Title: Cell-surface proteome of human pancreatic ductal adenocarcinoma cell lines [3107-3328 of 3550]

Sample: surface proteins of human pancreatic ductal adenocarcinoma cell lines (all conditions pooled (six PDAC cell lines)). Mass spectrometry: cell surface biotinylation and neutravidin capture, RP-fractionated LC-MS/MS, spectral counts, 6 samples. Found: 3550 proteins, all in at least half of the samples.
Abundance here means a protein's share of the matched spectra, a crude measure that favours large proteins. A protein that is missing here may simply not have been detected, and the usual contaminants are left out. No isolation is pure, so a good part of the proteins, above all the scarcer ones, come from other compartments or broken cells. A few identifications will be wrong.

rank	symbol	protein	share (ppm)	annotated_in
3107	FBLIM1	Filamin-binding LIM protein 1	16	cell junction and focal adhesion
3108	MOB1B	MOB kinase activator 1B	16	cytoplasm and nucleus
3109	METTL1	tRNA (guanine-N(7)-)-methyltransferase	16	nucleus
3110	RFX6	DNA-binding protein RFX6	16	nucleus
3111	ABHD12	Lysophosphatidylserine lipase ABHD12	16	endoplasmic reticulum
3112	HOMER3	Homer protein homolog 3	16	cytoplasm and postsynaptic density
3113	SRA1	Steroid receptor RNA activator 1	16	nucleus and cytoplasm
3114	UBQLN4	Ubiquilin-4	16	nucleus and cytoplasm
3115	HAX1	HCLS1-associated protein X-1	16	mitochondrion and endoplasmic reticulum
3116	COG5	Conserved oligomeric Golgi complex subunit 5	16	cytoplasm and cytosol
3117	HMGB1P1	High mobility group protein B1-like 1	15	nucleus and chromosome
3118	MRPS28	Small ribosomal subunit protein bS1m	15	mitochondrion
3119	EXOSC10	Exosome complex component 10	15	cytoplasm and nucleus
3120	FUT8	Alpha-(1,6)-fucosyltransferase	15	Golgi
3121	LRBA	Lipopolysaccharide-responsive and beige-like anchor protein	15	cell membrane and endoplasmic reticulum
3122	SMARCA1	SWI/SNF-related matrix-associated actin-dependent regulator of chromatin subfamily A member 1	15	nucleus and chromosome
3123	GAK	Cyclin-G-associated kinase	15	cytoplasm and perinuclear region
3124	SS18	Protein SSXT	15	nucleus
3125	RAB11FIP1	Rab11 family-interacting protein 1	15	recycling endosome and cytoplasmic vesicle
3126	ADGRL2	Adhesion G protein-coupled receptor L2	15	postsynaptic cell membrane
3127	CLDN1	Claudin-1	15	cell junction and tight junction
3128	NEDD4	E3 ubiquitin-protein ligase NEDD4	15	cytoplasm and nucleus
3129	USP11	Ubiquitin carboxyl-terminal hydrolase 11	15	nucleus and cytoplasm
3130	RDH13	Retinol dehydrogenase 13	15	mitochondrion
3131	BCL9L	B-cell CLL/lymphoma 9-like protein	15	nucleus
3132	ACYP2	Acylphosphatase-2	15	
3133	PI4K2A	Phosphatidylinositol 4-kinase type 2-alpha	15	Golgi and membrane raft
3134	IRF2BP1	Interferon regulatory factor 2-binding protein 1	15	nucleus
3135	TRMT1L	tRNA (guanine(27)-N(2))-dimethyltransferase	15	nucleus and nucleolus
3136	SP100	Nuclear autoantigen Sp-100	15	nucleus and pml body
3137	IRS2	Insulin receptor substrate 2	15	cytoplasm and cytosol
3138	MRPL2	Large ribosomal subunit protein uL2m	15	mitochondrion
3139	ANGPTL4	Angiopoietin-related protein 4	15	secreted and extracellular space
3140	GNB1L	Guanine nucleotide-binding protein subunit beta-like protein 1	15	cytoplasm and nucleus
3141	TSG101	Tumor susceptibility gene 101 protein	15	cytoplasm and early endosome membrane
3142	SYNGR2	Synaptogyrin-2	15	cytoplasmic vesicle membrane and cytoplasmic vesicle
3143	MTA1	Metastasis-associated protein MTA1	15	nucleus and cytoplasm
3144	LAMTOR1	Ragulator complex protein LAMTOR1	15	lysosome and late endosome membrane
3145	KYNU	Kynureninase	15	cytoplasm and cytosol
3146	FAM118B	Protein FAM118B	15	nucleus and cajal body
3147	NELFE	Negative elongation factor E	15	nucleus and chromosome
3148	TMEM209	Transmembrane protein 209	15	membrane and nucleus
3149	RPS6KA3	Ribosomal protein S6 kinase alpha-3	15	nucleus and cytoplasm
3150	TP53I11	Tumor protein p53-inducible protein 11	15	membrane
3151	UTP11	Probable U3 small nucleolar RNA-associated protein 11	15	nucleus and nucleolus
3152	CIAPIN1	Anamorsin	15	cytoplasm and nucleus
3153	GCLM	Glutamate--cysteine ligase regulatory subunit	15	
3154	NEBL	Nebulette	15	cytoplasm
3155	XPNPEP3	Xaa-Pro aminopeptidase 3	15	mitochondrion and cytoplasm
3156	GNPTG	N-acetylglucosamine-1-phosphotransferase subunit gamma	15	secreted and Golgi
3157	SRD5A3	Polyprenal reductase	15	endoplasmic reticulum
3158	PLCH1	1-phosphatidylinositol 4,5-bisphosphate phosphodiesterase eta-1	15	cytoplasm and membrane
3159	SIN3A	Paired amphipathic helix protein Sin3a	15	nucleus and nucleolus
3160	SCAF11	Protein SCAF11	15	nucleus
3161	NDRG1	Protein NDRG1	15	cytoplasm and cytosol
3162	OTUD4	OTU domain-containing protein 4	15	cytoplasm and nucleus
3163	SPATS2	Spermatogenesis-associated serine-rich protein 2	15	cytoplasm
3164	MXRA5	Matrix-remodeling-associated protein 5	15	secreted
3165	B3GLCT	Beta-1,3-glucosyltransferase	15	endoplasmic reticulum
3166	RNF40	E3 ubiquitin-protein ligase BRE1B	15	nucleus
3167	ALG12	Dol-P-Man:Man(7)GlcNAc(2)-PP-Dol alpha-1,6-mannosyltransferase	15	endoplasmic reticulum
3168	VMA22	Vacuolar ATPase assembly protein VMA22	15	endosome and lysosome
3169	FUCA1	Tissue alpha-L-fucosidase	15	lysosome
3170	ERLIN2	Erlin-2	14	endoplasmic reticulum
3171	DMAC2L	ATP synthase subunit s, mitochondrial	14	mitochondrion
3172	PARP14	Protein mono-ADP-ribosyltransferase PARP14	14	nucleus and cytoplasm
3173	ELAC2	Zinc phosphodiesterase ELAC protein 2	14	mitochondrion and nucleus
3174	OSBPL8	Oxysterol-binding protein-related protein 8	14	endoplasmic reticulum and nucleus
3175	NMNAT1	Nicotinamide/nicotinic acid mononucleotide adenylyltransferase 1	14	nucleus
3176	NUP188	Nucleoporin NUP188	14	nucleus and nuclear pore complex
3177	PRKCI	Protein kinase C iota type	14	cytoplasm and membrane
3178	NUP35	Nucleoporin NUP35	14	nucleus and nuclear pore complex
3179	MRPL32	Large ribosomal subunit protein bL32m	14	mitochondrion
3180	PDCD5	Programmed cell death protein 5	14	
3181	SIRT3	NAD-dependent protein deacetylase sirtuin-3, mitochondrial	14	mitochondrion
3182	Q6ZSR9	Uncharacterized protein FLJ45252	14	
3183	MEST	Mesoderm-specific transcript homolog protein	14	endoplasmic reticulum
3184	FHL3	Four and a half LIM domains protein 3	14	nucleus and cytoplasm
3185	ACSL1	Long-chain-fatty-acid--CoA ligase 1	14	mitochondrion and peroxisome
3186	ZFP36L1	mRNA decay activator protein ZFP36L1	14	nucleus and cytoplasm
3187	YME1L1	ATP-dependent zinc metalloprotease YME1L1	14	mitochondrion
3188	SH3GLB2	Endophilin-B2	14	cytoplasm
3189	SERPINB8	Serpin B8	14	cytoplasm
3190	ATP6V0A2	V-type proton ATPase 116 kDa subunit a 2	14	cell membrane and endosome membrane
3191	AP1G1	AP-1 complex subunit gamma-1	14	Golgi and cytoplasmic vesicle
3192	CHCHD4	Mitochondrial intermembrane space import and assembly protein 40	14	mitochondrion
3193	ARMCX3	Armadillo repeat-containing X-linked protein 3	14	mitochondrion and cytoplasm
3194	POLR2H	DNA-directed RNA polymerases I, II, and III subunit RPABC3	14	nucleus and nucleolus
3195	NEGR1	Neuronal growth regulator 1	14	cell membrane
3196	ATRX	Transcriptional regulator ATRX	14	nucleus and chromosome
3197	CSK	Tyrosine-protein kinase CSK	14	cytoplasm and cell membrane
3198	HS2ST1	Heparan sulfate 2-O-sulfotransferase 1	14	Golgi
3199	CCDC50	Coiled-coil domain-containing protein 50	14	cytoplasm
3200	C6orf47	Uncharacterized protein C6orf47	14	
3201	IGF2	Insulin-like growth factor 2	14	secreted
3202	NUBP1	Cytosolic Fe-S cluster assembly factor NUBP1	14	cytoplasm and nucleus
3203	ASB9	Ankyrin repeat and SOCS box protein 9	14	mitochondrion
3204	BIN1	Myc box-dependent-interacting protein 1	14	nucleus and cytoplasm
3205	MICU1	Calcium uptake protein 1, mitochondrial	14	mitochondrion
3206	ZDHHC13	Palmitoyltransferase ZDHHC13	14	Golgi and cytoplasmic vesicle membrane
3207	TCF20	Transcription factor 20	14	nucleus
3208	LYPLAL1	Lysophospholipase-like protein 1	14	cytoplasm and cytosol
3209	AP1G2	AP-1 complex subunit gamma-like 2	14	Golgi and cytoplasmic vesicle membrane
3210	JAG1	Protein jagged-1	14	membrane and cell membrane
3211	PXMP2	Peroxisomal membrane protein 2	14	peroxisome
3212	ARID4B	AT-rich interactive domain-containing protein 4B	14	nucleus and cytoplasm
3213	B4GAT1	Beta-1,4-glucuronyltransferase 1	14	Golgi
3214	APEH	Acylamino-acid-releasing enzyme	14	cytoplasm
3215	COA6	Cytochrome c oxidase assembly factor 6 homolog	14	mitochondrion
3216	SCFD2	Sec1 family domain-containing protein 2	14	
3217	ARL2	ADP-ribosylation factor-like protein 2	14	mitochondrion and cytoplasm
3218	MXRA7	Matrix-remodeling-associated protein 7	14	membrane
3219	NUP133	Nuclear pore complex protein Nup133	14	nucleus and nuclear pore complex
3220	VAV2	Guanine nucleotide exchange factor VAV2	14	
3221	SENP2	Sentrin-specific protease 2	13	nucleus and nuclear pore complex
3222	GPATCH8	G patch domain-containing protein 8	13	
3223	TACC2	Transforming acidic coiled-coil-containing protein 2	13	cytoplasm and nucleus
3224	DPM1	Dolichol-phosphate mannosyltransferase subunit 1	13	endoplasmic reticulum
3225	BCAR1	Breast cancer anti-estrogen resistance protein 1	13	cell junction and focal adhesion
3226	RNF20	E3 ubiquitin-protein ligase BRE1A	13	nucleus
3227	ARL3	ADP-ribosylation factor-like protein 3	13	Golgi and cytoplasm
3228	MSRB2	Methionine-R-sulfoxide reductase B2, mitochondrial	13	mitochondrion
3229	STEAP4	Metalloreductase STEAP4	13	cell membrane and Golgi
3230	INTS4	Integrator complex subunit 4	13	nucleus and cytoplasm
3231	FYTTD1	UAP56-interacting factor	13	nucleus and nucleoplasm
3232	TTI2	TELO2-interacting protein 2	13	
3233	WTAP	Pre-mRNA-splicing regulator WTAP	13	nucleus and nucleoplasm
3234	SIL1	Nucleotide exchange factor SIL1	13	endoplasmic reticulum
3235	IL10RB	Interleukin-10 receptor subunit beta	13	membrane
3236	GLOD4	Glyoxalase domain-containing protein 4	13	mitochondrion
3237	NUSAP1	Nucleolar and spindle-associated protein 1	13	cytoplasm and nucleus
3238	CORO2A	Coronin-2A	13	
3239	SLC35A4	SLC35A4 upstream open reading frame protein	13	mitochondrion
3240	TYSND1	Peroxisomal leader peptide-processing protease	13	peroxisome
3241	GLMN	Glomulin	13	
3242	MRPL42	Large ribosomal subunit protein mL42	13	mitochondrion
3243	HSD17B8	(3R)-3-hydroxyacyl-CoA dehydrogenase	13	mitochondrion
3244	ENOPH1	Enolase-phosphatase E1	13	cytoplasm and nucleus
3245	CCDC9	Coiled-coil domain-containing protein 9	13	
3246	POLD1	DNA polymerase delta catalytic subunit	13	nucleus
3247	NMT2	Glycylpeptide N-tetradecanoyltransferase 2	13	cytoplasm and membrane
3248	MOV10	Helicase MOV-10	13	cytoplasm and p-body
3249	SAMD4B	Protein Smaug homolog 2	13	cytoplasm and nucleus
3250	GTF2E1	General transcription factor IIE subunit 1	13	nucleus
3251	OSMR	Oncostatin-M-specific receptor subunit beta	13	membrane
3252	HDDC2	5'-deoxynucleotidase HDDC2	13	
3253	ROBO1	Roundabout homolog 1	13	cell membrane and cell projection
3254	CCDC25	Coiled-coil domain-containing protein 25	13	cell membrane and endomembrane system
3255	SLC39A4	Zinc transporter ZIP4	13	cell membrane and recycling endosome membrane
3256	CYB5R2	NADH-cytochrome b5 reductase 2	13	
3257	ABL1	Tyrosine-protein kinase ABL1	13	cytoplasm and cytoskeleton
3258	DUSP7	Dual specificity protein phosphatase 7	13	cytoplasm
3259	MROH2B	Maestro heat-like repeat-containing protein family member 2B	13	cytoplasm and cytoplasmic vesicle
3260	LIG1	DNA ligase 1	13	nucleus
3261	ZFP91	E3 ubiquitin-protein ligase ZFP91	13	nucleus
3262	PDP1	[Pyruvate dehydrogenase [acetyl-transferring]]-phosphatase 1, mitochondrial	13	mitochondrion
3263	RETREG2	Reticulophagy regulator 2	13	endoplasmic reticulum
3264	ARHGAP17	Rho GTPase-activating protein 17	13	membrane and cytoplasm
3265	CMTR1	Cap-specific mRNA (nucleoside-2'-O-)-methyltransferase 1	13	nucleus
3266	DCUN1D5	DCN1-like protein 5	13	nucleus and cytoplasm
3267	KIF3B	Kinesin-like protein KIF3B	13	cytoplasm and cytoskeleton
3268	GATM	Glycine amidinotransferase, mitochondrial	12	mitochondrion and cytoplasm
3269	LRP8	Low-density lipoprotein receptor-related protein 8	12	cell membrane and secreted
3270	SYTL4	Synaptotagmin-like protein 4	12	membrane and cell membrane
3271	GINS1	DNA replication complex GINS protein PSF1	12	nucleus and chromosome
3272	FAH	Fumarylacetoacetase	12	
3273	DISP2	Protein dispatched homolog 2	12	membrane
3274	WNK1	Serine/threonine-protein kinase WNK1	12	cytoplasm and nucleus
3275	ACSF3	Malonate--CoA ligase ACSF3, mitochondrial	12	mitochondrion
3276	VKORC1L1	Vitamin K epoxide reductase complex subunit 1-like protein 1	12	endoplasmic reticulum
3277	DDX49	Probable ATP-dependent RNA helicase DDX49	12	nucleus and nucleolus
3278	FERMT2	Fermitin family homolog 2	12	cytoplasm and cell cortex
3279	CCL20	C-C motif chemokine 20	12	secreted
3280	CCDC9B	Coiled-coil domain-containing protein 9B	12	
3281	SCOC	Short coiled-coil protein	12	Golgi and cytoplasm
3282	FOXA1	Hepatocyte nuclear factor 3-alpha	12	nucleus
3283	PANK2	Pantothenate kinase 2, mitochondrial	12	mitochondrion and nucleus
3284	AKAP8L	A-kinase anchor protein 8-like	12	nucleus and pml body
3285	CUL2	Cullin-2	12	nucleus
3286	SLC27A4	Long-chain fatty acid transport protein 4	12	endoplasmic reticulum
3287	GCFC2	Intron Large complex component GCFC2	12	nucleus and nucleoplasm
3288	CIC	Protein capicua homolog	12	nucleus
3289	TTC27	Tetratricopeptide repeat protein 27	12	
3290	PRIM2	DNA primase large subunit	12	
3291	NTMT1	N-terminal Xaa-Pro-Lys N-methyltransferase 1	12	nucleus
3292	ERGIC2	Endoplasmic reticulum-Golgi intermediate compartment protein 2	12	endoplasmic reticulum and Golgi
3293	GOLIM4	Golgi integral membrane protein 4	12	Golgi and endosome membrane
3294	CHERP	Calcium homeostasis endoplasmic reticulum protein	12	cytoplasm and perinuclear region
3295	ATF7IP	Activating transcription factor 7-interacting protein 1	12	nucleus
3296	PSME3IP1	PSME3-interacting protein	12	nucleus
3297	MEAK7	MTOR-associated protein MEAK7	12	membrane and cytoplasm
3298	KDM3B	Lysine-specific demethylase 3B	12	nucleus
3299	DKC1	H/ACA ribonucleoprotein complex subunit DKC1	12	nucleus and nucleolus
3300	KTI12	Protein KTI12 homolog	12	
3301	PARP9	Protein mono-ADP-ribosyltransferase PARP9	12	cytoplasm and cytosol
3302	MRPS33	Small ribosomal subunit protein mS33	12	mitochondrion
3303	RPS6KA1	Ribosomal protein S6 kinase alpha-1	12	nucleus and cytoplasm
3304	USP10	Ubiquitin carboxyl-terminal hydrolase 10	12	cytoplasm and nucleus
3305	EIF1AD	Probable RNA-binding protein EIF1AD	12	nucleus
3306	NIT1	Deaminated glutathione amidase	12	mitochondrion and cytoplasm
3307	WAPL	Wings apart-like protein homolog	12	nucleus and chromosome
3308	VPS37B	Vacuolar protein sorting-associated protein 37B	12	late endosome membrane
3309	RTN4R	Reticulon-4 receptor	12	cell membrane and membrane raft
3310	SEC16A	Protein transport protein Sec16A	12	endoplasmic reticulum and Golgi
3311	PPIL2	RING-type E3 ubiquitin-protein ligase PPIL2	11	nucleus
3312	NAA38	N-alpha-acetyltransferase 38, NatC auxiliary subunit	11	cytoplasm and nucleus
3313	VPS13C	Intermembrane lipid transfer protein VPS13C	11	mitochondrion and lipid droplet
3314	ESF1	ESF1 homolog	11	nucleus and nucleolus
3315	MAP2K4	Dual specificity mitogen-activated protein kinase kinase 4	11	cytoplasm and nucleus
3316	SETD1A	Histone-lysine N-methyltransferase SETD1A	11	nucleus and chromosome
3317	FSTL1	Follistatin-related protein 1	11	secreted
3318	PYGO2	Pygopus homolog 2	11	nucleus
3319	UBE2H	Ubiquitin-conjugating enzyme E2 H	11	
3320	AURKB	Aurora kinase B	11	nucleus and chromosome
3321	RINT1	RAD50-interacting protein 1	11	cytoplasm and endoplasmic reticulum
3322	TOP2A	DNA topoisomerase 2-alpha	11	cytoplasm and nucleus
3323	C11orf54	Ester hydrolase C11orf54	11	nucleus and cytoplasm
3324	CPSF7	Cleavage and polyadenylation specificity factor subunit 7	11	nucleus and cytoplasm
3325	TMCO6	Transmembrane and coiled-coil domain-containing protein 6	11	membrane
3326	EXOC3	Exocyst complex component 3	11	cytoplasm and perinuclear region
3327	KLHDC10	Kelch domain-containing protein 10	11	nucleus and cytoplasm
3328	YIPF6	Protein YIPF6	11	Golgi